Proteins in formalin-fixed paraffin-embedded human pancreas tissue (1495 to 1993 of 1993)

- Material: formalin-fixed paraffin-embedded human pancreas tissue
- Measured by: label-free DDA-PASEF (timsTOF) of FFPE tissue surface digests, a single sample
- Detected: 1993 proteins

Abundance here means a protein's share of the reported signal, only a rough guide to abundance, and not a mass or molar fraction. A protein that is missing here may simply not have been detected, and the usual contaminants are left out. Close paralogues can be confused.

rank	gene_name	amount (ppm)
1495	SERPINF1	14
1496	RAB5B	14
1497	CES1	14
1498	SMS	14
1499	CLCC1	14
1500	IGFBP7	14
1501	GALT	14
1502	WNK2	14
1503	GNMT	14
1504	FAM107B	14
1505	RBBP4	14
1506	PSMD11	14
1507	CHD3	13
1508	COL22A1	13
1509	CPS1	13
1510	BZW1	13
1511	AKR1C1	13
1512	PTPN11	13
1513	AKR1C3	13
1514	NPLOC4	13
1515	DNM1	13
1516	SRRM1	13
1517	SNRPD3	13
1518	SAR1A	13
1519	CCT4	13
1520	ATP2B1	13
1521	RABAC1	13
1522	SYNPO	13
1523	YTHDC1	13
1524	NFIB	13
1525	ITPRID2	13
1526	TMED2	12
1527	COG1	12
1528	USP14	12
1529	VAMP2	12
1530	TXNL1	12
1531	CSTF2T	12
1532	SBDS	12
1533	RBM26	12
1534	RAB5A	12
1535	SDHA	12
1536	MAN2A1	12
1537	SEC23B	12
1538	QTRT1	12
1539	ZNF207	12
1540	IGKV4-1	12
1541	ITGA3	12
1542	TMSB10	12
1543	ACSL1	12
1544	PCCB	12
1545	STAU1	12
1546	DNAJC8	12
1547	BCKDHA	12
1548	NASP	12
1549	VPS25	12
1550	CAPZA2	12
1551	CSTB	12
1552	SNF8	12
1553	POLR2B	12
1554	ARSA	12
1555	CCS	12
1556	FN3K	12
1557	CUL3	12
1558	PAFAH1B3	12
1559	VAMP3	11
1560	PRKRA	11
1561	IST1	11
1562	TP53RK	11
1563	SNX1	11
1564	LIG3	11
1565	RAP1B	11
1566	NME1	11
1567	PPME1	11
1568	PAK1	11
1569	RANBP3	11
1570	HEBP2	11
1571	GNG2	11
1572	SNRNP40	11
1573	CSTF2	11
1574	CNPY3	11
1575	ECHDC1	11
1576	ATXN2	11
1577	ODAD3	11
1578	PPP1CA	11
1579	ELN	11
1580	ARPC1A	11
1581	CLASP2	11
1582	CSRP2	11
1583	GUK1	11
1584	ATL3	11
1585	GDI1	11
1586	CDC73	11
1587	PRKCD	11
1588	XPO1	11
1589	STXBP2	11
1590	BTF3	11
1591	SH3GL2	11
1592	SH3GL1	11
1593	SCAF4	11
1594	CPQ	11
1595	XRCC1	11
1596	CCT6B	11
1597	AGR2	11
1598	ROCK2	10
1599	RCC2	10
1600	GPX4	10
1601	ASPSCR1	10
1602	WIPF2	10
1603	SEPTIN6	10
1604	CMTR1	10
1605	GNG12	10
1606	CDKN2AIP	10
1607	GPX1	10
1608	OTUB1	10
1609	TTC38	10
1610	LUC7L3	10
1611	SUGP1	10
1612	G6PD	10
1613	RBM8A	10
1614	DDB1	10
1615	HECTD3	10
1616	ASMTL	10
1617	TCEA3	10
1618	NPTN	10
1619	APOE	10
1620	NUDT5	9.9
1621	SKIC8	9.9
1622	ERLIN2	9.9
1623	VDAC3	9.8
1624	ILK	9.8
1625	RPS6KA3	9.8
1626	TP53I3	9.8
1627	MAP2K1	9.7
1628	MTAP	9.7
1629	ARHGAP18	9.7
1630	FN3KRP	9.6
1631	PCYT2	9.6
1632	TKFC	9.6
1633	UAP1	9.5
1634	LRRFIP2	9.5
1635	GART	9.5
1636	DFFA	9.5
1637	LEMD3	9.5
1638	NELFA	9.4
1639	CDK11A	9.4
1640	GCLC	9.3
1641	AP3B1	9.3
1642	DCDC2	9.2
1643	TOP2B	9.1
1644	SORBS3	9.1
1645	TTLL12	9.1
1646	LCN2	9
1647	KLC4	9
1648	S100A13	9
1649	BPNT2	9
1650	TNPO1	9
1651	NDUFV1	9
1652	LXN	8.9
1653	DCPS	8.9
1654	SFXN1	8.8
1655	ATXN2L	8.8
1656	SKIC3	8.7
1657	QKI	8.7
1658	DNPH1	8.7
1659	TAOK2	8.6
1660	DDX27	8.5
1661	OGDH	8.5
1662	APP	8.5
1663	DNAJC7	8.4
1664	GNA13	8.4
1665	SMARCA2	8.4
1666	PDXP	8.4
1667	UBA5	8.3
1668	AIP	8.3
1669	MBD2	8.3
1670	PPP5C	8.3
1671	RBBP7	8.3
1672	ALDH18A1	8.3
1673	IRGQ	8.2
1674	AARSD1	8.1
1675	MRE11	8.1
1676	RARRES2	8.1
1677	TNS2	8.1
1678	DNAJC5	8.1
1679	DDX21	8.1
1680	TIA1	8.1
1681	GIGYF2	8.1
1682	VBP1	8
1683	MAP2K4	8
1684	ESYT2	8
1685	ZNF512	7.9
1686	CRYAB	7.8
1687	BIN1	7.8
1688	DDI2	7.7
1689	DNAJC10	7.7
1690	MRPS33	7.7
1691	TUBB6	7.7
1692	SNX9	7.7
1693	MAP2K2	7.6
1694	DKC1	7.6
1695	HNRNPH2	7.6
1696	PHF6	7.6
1697	PRPF4	7.5
1698	ZCCHC8	7.5
1699	RBMX	7.4
1700	FAH	7.3
1701	PSMF1	7.3
1702	HPRT1	7.3
1703	COPZ1	7.3
1704	SRSF4	7.3
1705	FLII	7.3
1706	VAC14	7.2
1707	NDUFS7	7.2
1708	PDZD11	7.2
1709	TXLNA	7.2
1710	CHMP1A	7.2
1711	KIAA1217	7.1
1712	ARHGAP12	7.1
1713	SCRIB	7.1
1714	ACSS2	7.1
1715	DDX6	7.1
1716	TNS3	7
1717	HBS1L	7
1718	GSTK1	7
1719	PSMC4	6.9
1720	CREB1	6.9
1721	PPP2CA	6.9
1722	RABL6	6.8
1723	MAPK3	6.8
1724	ENPEP	6.8
1725	ATG3	6.8
1726	PRRC2A	6.8
1727	MAPK13	6.7
1728	DHX38	6.7
1729	NNT	6.7
1730	PKN2	6.6
1731	SLC25A4	6.6
1732	PPIL1	6.6
1733	MYO6	6.6
1734	SMAD2	6.6
1735	GIMAP8	6.6
1736	MCFD2	6.6
1737	SMARCA1	6.5
1738	ATM	6.4
1739	TBC1D15	6.4
1740	IPO7	6.4
1741	ITGAV	6.3
1742	NDUFA7	6.3
1743	ELF1	6.3
1744	FLOT1	6.3
1745	HLA-A	6.2
1746	ADA	6.2
1747	SRC	6.2
1748	DDX24	6.1
1749	RGPD1	6.1
1750	RGPD4	6.1
1751	RGPD5	6.1
1752	RGPD3	6.1
1753	RGPD2	6.1
1754	RGPD8	6.1
1755	ZNRF2	6.1
1756	COPS7A	6.1
1757	LBR	6
1758	FNDC3A	6
1759	SQOR	6
1760	SEC23IP	5.9
1761	ARRB1	5.9
1762	AKAP8L	5.9
1763	NUP50	5.9
1764	ZNF638	5.9
1765	CCDC6	5.8
1766	KPNA4	5.8
1767	CAPN2	5.8
1768	UBXN7	5.8
1769	C1S	5.8
1770	CTBP2	5.7
1771	MFAP1	5.7
1772	GSTA5	5.7
1773	P0DOX7	5.7
1774	HNRNPCL1	5.7
1775	ZNF326	5.7
1776	MAP1B	5.7
1777	STAM	5.5
1778	NR3C1	5.5
1779	SACM1L	5.5
1780	GBA1	5.5
1781	UNC5C	5.5
1782	NUP35	5.4
1783	LLPH	5.4
1784	NUP133	5.4
1785	NDUFS3	5.4
1786	VTI1B	5.4
1787	LIPA	5.4
1788	ATAD3A	5.4
1789	TOMM22	5.3
1790	SH3GLB2	5.3
1791	ALG2	5.3
1792	EEFSEC	5.2
1793	METTL26	5.2
1794	WDR5	5.2
1795	PPCS	5.2
1796	GOLGA4	5.2
1797	NUP214	5.1
1798	RPS6KA1	5.1
1799	QRICH1	5.1
1800	PRCC	5.1
1801	PPIG	5.1
1802	ARFGEF3	5
1803	SZRD1	5
1804	POU2F1	5
1805	ARSB	5
1806	MAOB	4.9
1807	CTNNBL1	4.9
1808	LMOD1	4.9
1809	DR1	4.9
1810	SMARCC1	4.9
1811	EIF2AK2	4.9
1812	PELP1	4.8
1813	UTP14A	4.8
1814	UTP14C	4.8
1815	NDUFS1	4.8
1816	KPNA6	4.8
1817	SMARCE1	4.8
1818	ACAT2	4.8
1819	CFDP1	4.7
1820	ANO6	4.7
1821	MCAM	4.7
1822	MYO1B	4.7
1823	PLAA	4.7
1824	UFD1	4.7
1825	PHF23	4.7
1826	AHCYL2	4.7
1827	WDR33	4.7
1828	PGK2	4.7
1829	DERPC	4.7
1830	A1CF	4.6
1831	FTSJ3	4.6
1832	SYF2	4.6
1833	ASH2L	4.6
1834	PRXL2A	4.5
1835	FAM114A2	4.5
1836	GIT1	4.5
1837	AP2A2	4.4
1838	LSM3	4.4
1839	CES1P1	4.3
1840	CSDE1	4.3
1841	WFS1	4.3
1842	GOLIM4	4.3
1843	AGO2	4.3
1844	NOP58	4.3
1845	EXOC4	4.3
1846	METTL3	4.3
1847	MAPRE1	4.3
1848	ENSA	4.2
1849	DCUN1D1	4.2
1850	HMGCS1	4.1
1851	COMMD10	4
1852	BAG6	4
1853	RCC1	4
1854	SF3B6	4
1855	DIAPH1	4
1856	TACC1	3.9
1857	SDCBP	3.9
1858	PSMB3	3.9
1859	HIBCH	3.9
1860	ATP6V0A1	3.8
1861	ANKHD1	3.8
1862	POGLUT1	3.8
1863	UBXN4	3.8
1864	SMAD3	3.8
1865	PCYT1A	3.7
1866	FUCA1	3.7
1867	TBL1XR1	3.7
1868	LZTFL1	3.7
1869	RAB3B	3.6
1870	RAB8A	3.6
1871	RAB3D	3.6
1872	RAB3C	3.6
1873	RAB3A	3.6
1874	CDC42BPB	3.6
1875	DPYD	3.6
1876	ELOA	3.6
1877	GNPNAT1	3.5
1878	NAP1L1	3.5
1879	MTREX	3.5
1880	AGFG1	3.5
1881	KRR1	3.4
1882	ADK	3.4
1883	H3-3A	3.4
1884	GBE1	3.4
1885	ZMYND8	3.4
1886	CDC40	3.3
1887	PRAF2	3.3
1888	ARL3	3.3
1889	DYNLRB1	3.3
1890	FAM114A1	3.3
1891	PUM1	3.3
1892	KIF1A	3.2
1893	COL11A1	3.2
1894	UBE2K	3.1
1895	PRMT5	3.1
1896	MDP1	3.1
1897	CYB5R1	3.1
1898	PBX1	3.1
1899	TRIM2	3
1900	VWA1	3
1901	USP8	3
1902	BAZ1B	3
1903	SAP30BP	3
1904	NEXN	3
1905	PTK2	3
1906	KIF2A	2.9
1907	ECI2	2.9
1908	RBM5	2.9
1909	FASN	2.9
1910	SCRN1	2.9
1911	TXNRD1	2.9
1912	VCPIP1	2.8
1913	COPS3	2.8
1914	GNL1	2.8
1915	EPB42	2.8
1916	NEGR1	2.8
1917	THOC1	2.7
1918	EXOSC10	2.7
1919	PFKM	2.7
1920	ACADVL	2.7
1921	OLFML1	2.7
1922	PDS5A	2.6
1923	XPC	2.6
1924	LARP1B	2.6
1925	PPL	2.6
1926	BAG3	2.6
1927	KYNU	2.6
1928	S100A11	2.6
1929	GNAO1	2.6
1930	ATP2A1	2.6
1931	KBTBD11	2.5
1932	USP10	2.5
1933	DCAF13	2.5
1934	MMRN2	2.4
1935	PAF1	2.4
1936	MAN1A2	2.4
1937	MFAP4	2.3
1938	UNC45A	2.3
1939	EXOSC4	2.3
1940	ADD2	2.3
1941	ELOC	2.3
1942	NEDD8	2.3
1943	DCTN4	2.3
1944	ESRP1	2.3
1945	RO60	2.2
1946	ADNP	2.2
1947	GBF1	2.2
1948	NAA10	2.2
1949	THYN1	2.2
1950	PHB2	2.2
1951	CAP2	2.2
1952	RBPMS	2.2
1953	GATAD2A	2.2
1954	DNAJC2	2.2
1955	PRKAR2B	2.1
1956	STX8	2
1957	SH3PXD2B	2
1958	NFYB	2
1959	SNAP29	2
1960	PLXNB2	1.9
1961	NAPG	1.9
1962	FKBP9	1.9
1963	SCAF11	1.9
1964	TRIOBP	1.9
1965	ARAF	1.8
1966	RAP1A	1.8
1967	PTPN23	1.8
1968	LRPAP1	1.8
1969	TOM1	1.8
1970	DIP2B	1.7
1971	IGHV3-7	1.7
1972	SMN1	1.7
1973	RFC1	1.7
1974	CYC1	1.7
1975	SLC25A6	1.6
1976	ALDH1L1	1.6
1977	FOXO3	1.6
1978	CUL5	1.6
1979	GNA11	1.5
1980	COX6C	1.5
1981	NBN	1.4
1982	PRP4K	1.4
1983	PPIL3	1.4
1984	CARM1	1.3
1985	ITCH	1.2
1986	MYADM	1.2
1987	GOLGA5	1.1
1988	Q6ZSR9	1.1
1989	TFRC	0.94
1990	DENR	0.66
1991	RPIA	0.64
1992	ARFGAP1	0.49
1993	S100A6	0.26